**Rattus norvegicus Enoyl CoA hydratase domain containing 2 (Echdc2)**

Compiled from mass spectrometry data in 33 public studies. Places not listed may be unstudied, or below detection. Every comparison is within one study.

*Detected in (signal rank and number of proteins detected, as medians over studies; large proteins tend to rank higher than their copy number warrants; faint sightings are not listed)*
- primary hepatocytes; rank 180 of 2200 (1 study)
- kidney tubules; rank 370 of 5900 (1 study)
- right ventricle; rank 560 of 5300 (1 study)
- left ventricle; rank 640 of 5400 (1 study)
- glomerulus; rank 680 of 6200 (1 study)
- heart; rank 610 of 4200 (9 studies, middle half 540 to 1400)
- liver; rank 590 of 3500 (8 studies, middle half 480 to 730)
- right atrium; rank 890 of 5700 (1 study)
- kidney; rank 940 of 6200 (4 studies, 690 to 1200)
- left atrium; rank 930 of 5600 (1 study)
- heart left ventricle; rank 740 of 3300 (4 studies, 710 to 1500)
- liver microtissues; rank 380 of 880 (1 study)
- prostate; rank 950 of 3900 (1 study)
- lung; rank 1500 of 7600 (2 studies, 1300 to 1600)
- submandibular gland; rank 1600 of 4700 (1 study)
- atrial cardiomyocytes; rank 1900 of 4400 (1 study)
- bone marrow mesenchymal stromal cells; rank 3100 of 7300 (1 study)
- skeletal muscle; rank 2300 of 3400 (1 study)
- hippocampus; rank 5000 of 8900 (2 studies, 3600 to 6400)

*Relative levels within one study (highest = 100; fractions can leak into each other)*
- right ventricle 100, left ventricle 97, left atrium 48, right atrium 47
- kidney 100, lung 25, skeletal muscle 14, testis 6

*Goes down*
- liver of adult female Wistar rats | pregnancy (day 18 of gestation) vs non-pregnant | 1.6x (n=7)

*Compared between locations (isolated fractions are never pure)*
- Rattus norvegicus | brain vs liver | quantified only in liver (n=3)
- Rattus norvegicus | kidney vs liver | 2x lower (n=3)
- Rattus norvegicus | tubules vs glomeruli, after ex vivo perifusion | 2.6x higher (n=3)
- heart tissue of rats | left atrium vs left ventricle | 1.9x lower (n=3)
- Rattus norvegicus | lung vs kidney | 4.3x lower (n=4)
- heart tissue of rats | right atrium vs right ventricle | 2.1x lower (n=3)
- Rattus norvegicus | leg muscle vs kidney | 6.3x lower (n=4)
- Rattus norvegicus | testis vs kidney | 17x lower (n=4)